# TG 16:0_14:1_18:1

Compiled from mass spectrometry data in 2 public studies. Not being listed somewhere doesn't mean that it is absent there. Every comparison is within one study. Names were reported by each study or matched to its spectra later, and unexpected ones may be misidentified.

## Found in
white adipose tissue (Homo sapiens)  1 study
bone marrow-derived macrophages (Mus musculus)  1 study

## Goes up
LPS plus IFNγ vs untreated — bone marrow-derived macrophages from mice — 22-fold (n=4)